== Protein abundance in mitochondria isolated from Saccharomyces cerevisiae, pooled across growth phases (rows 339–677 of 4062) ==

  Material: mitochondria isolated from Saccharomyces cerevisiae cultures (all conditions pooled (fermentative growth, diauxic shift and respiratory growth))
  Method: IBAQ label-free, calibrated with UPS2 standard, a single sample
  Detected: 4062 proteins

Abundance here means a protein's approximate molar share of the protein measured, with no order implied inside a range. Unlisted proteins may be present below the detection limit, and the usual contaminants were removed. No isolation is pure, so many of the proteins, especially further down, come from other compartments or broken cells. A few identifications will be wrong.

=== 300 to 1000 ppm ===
  ACP1
  ACS2
  AHP1
  AIM45
  AIM9
  ALO1
  APE3
  CBP4
  CBR1
  CCP1
  CDC48
  CIT2
  CMD1
  COA3
  EGD2
  EHT1
  ELO3
  ERG1
  ERV1
  FAA1
  FIS1
  FSF1
  GPD1
  GSP2
  GVP36
  HFD1
  HOM2
  HSP12
  HSP26
  HSP30
  HYR1
  IMG1
  IMG2
  ISU1
  LYS20
  LYS21
  MAS1
  MCY1
  MDH3
  MDM38
  MEF1
  MHR1
  MIC12
  MIC60
  MIS1
  MLS1
  MPM1
  MRP1
  MRP10
  MRP2
  MRP20
  MRP51
  MRPL11
  MRPL17
  MRPL4
  MRPL40
  MRPL50
  MRPL51
  MRPL6
  MRPL8
  MRPS12
  MRPS17
  MRPS5
  MRPS8
  NOP10
  PCK1
  PCS60
  PDX1
  PET191
  PGI1
  PIM1
  PYK2
  RAS2
  RCF2
  RHO3
  RPL22A
  RPL30
  RPL43B
  RPL5
  RPS29A
  RSM18
  RSM23
  RSM27
  RVB1
  SBH2
  SCM4
  SDH5
  SEC61
  SIS1
  SMT3
  SNU13
  SSE1
  SSO2
  STE24
  STF1
  TEF4
  TIM50
  TRX1
  TRX2
  TSA1
  VMA1
  YMC1
  YMR31
  YPR098C

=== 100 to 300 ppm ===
  ADE12
  ADE13
  ADE17
  ADE3
  ADE57
  ADH5
  AFG3
  AGX1
  AIM24
  AIM36
  ALT1
  APE2
  ARB1
  ARG1
  ATP11
  ATP12
  ATP14
  BFR1
  BNA3
  BNA4
  CBP3
  CCC1
  CDC10
  CDC12
  CDC3
  CHO1
  CHO2
  CIR2
  CIS3
  CIT3
  COA1
  COA6
  COX1
  COX15
  COX17
  COX20
  CRP1
  CTA1
  CYB5
  CYC3
  CYM1
  CYT2
  DED1
  DLD2
  DLD3
  DUG1
  ECM31
  EFB1
  EGD1
  EHD3
  EMC5
  ERG2
  ERG20
  ERG26
  ERG27
  ERG29
  ERP1
  ERV29
  FMP42
  FOX2
  FPR1
  FPR2
  GCV2
  GDH3
  GET3
  GLN1
  GPA1
  GPP1
  GPP2
  GPX2
  GRS1
  GTT1
  HEF3
  HEM15
  HIS4
  HMG1
  HMO1
  HOM6
  HSP104
  HXK1
  HXK2
  HXT1
  HXT2
  KES1
  LYS9
  MAL11
  MAM33
  MDM35
  MGM101
  MGR2
  MIA40
  MIC27
  MIX14
  MIX23
  MLC1
  MPC3
  MRP13
  MRP21
  MRP4
  MRP7
  MRPL1
  MRPL15
  MRPL16
  MRPL22
  MRPL23
  MRPL24
  MRPL25
  MRPL27
  MRPL31
  MRPL35
  MRPL49
  MRPL9
  MRPS16
  MRPS18
  MRPS28
  MRPS35
  MRPS9
  MSC1
  MSC6
  MSP1
  MSS116
  MSS51
  MSY1
  MZM1
  NAM9
  NAT2
  NCP1
  NHP2
  NHP6A
  NHP6B
  NOP1
  NOP56
  NOP58
  NTF2
  NUP57
  OLA1
  OMS1
  OPI3
  OST1
  OST2
  OST5
  OXA1
  PAA1
  PAB1
  PDC5
  PEP4
  PET10
  PET123
  PFK1
  PFK2
  PGA2
  PGA3
  PHO81
  PIC2
  PMT2
  PNC1
  PRB1
  PSA1
  PTC7
  PTH2
  RAS1
  RCF1
  RDL1
  RIM2
  RPL15A
  RPL15B
  RPS23A
  RPS30B
  RPT6
  RRF1
  RSM10
  RSM24
  RSM25
  RSM28
  RTC3
  RVB2
  SAC6
  SAM50
  SBH1
  SBP1
  SCP160
  SCS2
  SEC17
  SEC72
  SER3
  SER33
  SGT2
  SHR3
  SLC1
  SPF1
  SSH1
  STM1
  SUR7
  SWP1
  TAL1
  TCD2
  TES1
  TIF11
  TIM22
  TOM71
  TSC13
  UGP1
  VAC8
  VAR1
  VMA2
  VMA6
  VPH1
  VPS1
  VTC1
  VTC4
  WBP1
  YAH1
  YBL029C-A
  YBR255C-A
  YCP4
  YDJ1
  YDL157C
  YDR381C-A
  YGR021W
  YGR266W
  YHR020W
  YIP3
  YJU3
  YKT6
  YLH47
  YMC2
  YME1
  YME2
  YNR021W
  YNR034W-A
  YPR170W-B
  YPT6
  YRA1
  YTA12
  ZRC1